== guaB inosine-5'-monophosphate dehydrogenase in Mycolicibacterium smegmatis ==

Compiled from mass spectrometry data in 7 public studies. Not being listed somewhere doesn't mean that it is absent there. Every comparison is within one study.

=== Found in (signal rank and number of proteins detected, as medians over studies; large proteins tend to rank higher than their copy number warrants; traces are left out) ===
  cultured cells — no. 180 of 3200 (6 studies, 120 to 250)

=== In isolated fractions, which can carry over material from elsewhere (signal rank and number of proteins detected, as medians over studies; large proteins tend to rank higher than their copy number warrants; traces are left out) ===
  cultured cells, soluble fraction — no. 65 of 1600 (1 study)
  cultured cells, ribosomes — no. 440 of 3100 (1 study)